# Arhgef25, Rho guanine nucleotide exchange factor 25, Rattus norvegicus

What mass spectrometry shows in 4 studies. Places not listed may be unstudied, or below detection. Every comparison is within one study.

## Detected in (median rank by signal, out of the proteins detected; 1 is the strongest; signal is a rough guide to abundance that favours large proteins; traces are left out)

bone marrow mesenchymal stromal cells; no. 2700 of 7300 (1 study)
primitive heart tube; no. 4300 of 7100 (1 study)
heart primordium; no. 4800 of 7200 (1 study)

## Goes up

rat PC12 cells (total cell lysate) | ATG5 knockout vs wild type | 2.1× (n=3)

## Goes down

hippocampus of 8.5-month-old male rats | NHE6 knockout vs wild type | 1.4× (n=7)